**Proteome change from mouse metaphase II oocyte to late one-cell embryo**

Late one-cell embryos from B6D2F1 matings are compared with unfertilized metaphase II oocytes of the same strain. Fertilization triggers cortical granule exocytosis, completion of meiosis and pronucleus formation, but the zygote genome is still largely silent, so most changes reflect protein turnover and release.

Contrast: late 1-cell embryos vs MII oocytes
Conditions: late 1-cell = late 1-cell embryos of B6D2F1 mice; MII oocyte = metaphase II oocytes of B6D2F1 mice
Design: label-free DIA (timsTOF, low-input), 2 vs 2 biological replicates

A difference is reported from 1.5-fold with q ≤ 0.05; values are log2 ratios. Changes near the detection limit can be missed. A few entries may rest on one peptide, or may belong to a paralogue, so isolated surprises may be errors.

Of 4681 proteins compared, 13 were higher and 48 lower in “late 1-cell” than in “MII oocyte”.

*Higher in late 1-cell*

| gene name | description | log2 ratio | same direction in | q |
| --- | --- | --- | --- | --- |
| Trrap | Transformation/transcription domain-associated protein | +5.0 | 2/2 | 0.008 |
| Tbl3 | Transducin beta-like protein 3 | +4.0 | 2/2 | 0.04 |
| Prox1 | Prospero homeobox protein 1 | +3.5 | 2/2 | 0.006 |
| Smad3 | Mothers against decapentaplegic homolog 3 | +2.0 | 2/2 | 0.03 |
| Dbil5 | Diazepam-binding inhibitor-like 5 | +1.9 | 2/2 | 0.03 |
| Tmem41b | Transmembrane protein 41B | +1.6 | 2/2 | 0.03 |
| Morf4l2 | Mortality factor 4-like protein 2 | +1.3 | 2/2 | 0.04 |
| Mphosph10 | U3 small nucleolar ribonucleoprotein protein MPP10 | +1.2 | 2/2 | 0.03 |
| Il17ra | Interleukin-17 receptor A | +1.2 | 2/2 | 0.03 |
| Smc1a | Structural maintenance of chromosomes protein 1A | +1.2 | 2/2 | 0.04 |
| Ube2q2 | Ubiquitin-conjugating enzyme E2 Q2 | +1.1 | 2/2 | 0.04 |
| Mtco2 | Cytochrome c oxidase subunit 2 | +0.9 | 2/2 | 0.04 |
| Agpat1 | 1-acyl-sn-glycerol-3-phosphate acyltransferase alpha | +0.9 | 2/2 | 0.05 |

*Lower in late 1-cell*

| gene | name | log2 ratio | same direction in | q |
| --- | --- | --- | --- | --- |
| Rprd1a | Regulation of nuclear pre-mRNA domain-containing protein 1A | -4.7 | 2/2 | 0.02 |
| Spen | Msx2-interacting protein | -2.3 | 2/2 | 0.03 |
| Cnbp | CCHC-type zinc finger nucleic acid binding protein | -2.3 | 2/2 | 0.03 |
| Map3k19 | Mitogen-activated protein kinase kinase kinase 19 | -2.2 | 2/2 | 0.02 |
| Astl | Astacin-like metalloendopeptidase | -2.1 | 2/2 | 0.03 |
| Sap30 | Histone deacetylase complex subunit SAP30 | -1.8 | 2/2 | 0.04 |
| Bmp15 | Bone morphogenetic protein 15 | -1.8 | 2/2 | 0.03 |
| Ccdc134 | Coiled-coil domain-containing protein 134 | -1.8 | 2/2 | 0.04 |
| Plch1 | 1-phosphatidylinositol 4,5-bisphosphate phosphodiesterase eta-1 | -1.7 | 2/2 | 0.03 |
| Kifc1 | Kinesin-like protein KIFC1 | -1.7 | 2/2 | 0.03 |
| Akr1e2 | 1,5-anhydro-D-fructose reductase | -1.6 | 2/2 | 0.04 |
| Raet1e | Retinoic acid early-inducible protein 1-epsilon | -1.6 | 2/2 | 0.04 |
| Ptpra | Receptor-type tyrosine-protein phosphatase alpha | -1.6 | 2/2 | 0.04 |
| Tpx2 | Targeting protein for Xklp2 | -1.5 | 2/2 | 0.03 |
| Ptges3 | Prostaglandin E synthase 3 | -1.5 | 2/2 | 0.03 |
| Ubl5 | Ubiquitin-like protein 5 | -1.5 | 2/2 | 0.03 |
| Topbp1 | DNA topoisomerase 2-binding protein 1 | -1.4 | 2/2 | 0.03 |
| Sin3a | Paired amphipathic helix protein Sin3a | -1.4 | 2/2 | 0.03 |
| Gdf9 | Growth/differentiation factor 9 | -1.3 | 2/2 | 0.03 |
| Pmm1 | Phosphomannomutase 1 | -1.3 | 2/2 | 0.03 |
| Mphosph6 | M-phase phosphoprotein 6 | -1.3 | 2/2 | 0.03 |
| Mtco1 | Cytochrome c oxidase subunit 1 | -1.3 | 2/2 | 0.04 |
| Akirin2 | Akirin-2 | -1.3 | 2/2 | 0.04 |
| Htra1 | Serine protease HTRA1 | -1.2 | 2/2 | 0.03 |
| Bsdc1 | BSD domain-containing protein 1 | -1.2 | 2/2 | 0.04 |
| Fkbp2 | Peptidyl-prolyl cis-trans isomerase FKBP2 | -1.2 | 2/2 | 0.03 |
| Guf1 | Translation factor Guf1, mitochondrial | -1.1 | 2/2 | 0.03 |
| Plat | Tissue-type plasminogen activator | -1.1 | 2/2 | 0.03 |
| Rida | 2-iminobutanoate/2-iminopropanoate deaminase | -1.1 | 2/2 | 0.03 |
| Sgf29 | SAGA-associated factor 29 | -1.1 | 2/2 | 0.05 |
| Ccdc117 | Coiled-coil domain-containing protein 117 | -1.1 | 2/2 | 0.03 |
| Stg | Uncharacterized protein C6orf15 homolog | -1.0 | 2/2 | 0.03 |
| Kif20a | Kinesin-like protein KIF20A | -1.0 | 2/2 | 0.03 |
| Stard3nl | STARD3 N-terminal-like protein | -1.0 | 2/2 | 0.04 |
| Wdr20 | WD repeat-containing protein 20 | -0.9 | 2/2 | 0.04 |
| Zar1 | Zygote arrest protein 1 | -0.9 | 2/2 | 0.03 |
| Sypl1 | Synaptophysin-like protein 1 | -0.9 | 2/2 | 0.04 |
| Slc44a2 | Choline transporter-like protein 2 | -0.9 | 2/2 | 0.03 |
| Ovgp1 | Oviduct-specific glycoprotein | -0.9 | 2/2 | 0.04 |
| Lsm3 | U6 snRNA-associated Sm-like protein LSm3 | -0.9 | 2/2 | 0.04 |
| Gpx3 | Glutathione peroxidase 3 | -0.9 | 2/2 | 0.04 |
| Slc25a4 | ADP/ATP translocase 1 | -0.8 | 2/2 | 0.04 |
| Fam151a | Protein FAM151A | -0.8 | 2/2 | 0.04 |
| Cd9 | CD9 antigen | -0.8 | 2/2 | 0.05 |
| Upp1 | Uridine phosphorylase 1 | -0.8 | 2/2 | 0.04 |
| Retreg2 | Reticulophagy regulator 2 | -0.7 | 2/2 | 0.05 |
| Gfer | FAD-linked sulfhydryl oxidase ALR | -0.7 | 2/2 | 0.04 |
| Dppa3 | Developmental pluripotency-associated protein 3 | -0.7 | 2/2 | 0.04 |

Astl (ovastacin), which is released from cortical granules at fertilization to modify the zona, is lower in the zygote, as are the oocyte-secreted growth factors Gdf9 and Bmp15 and the spindle-associated proteins Tpx2 and Kifc1. Very large folds on a few proteins such as Trrap and Tbl3 rest on low signals and should be treated with caution.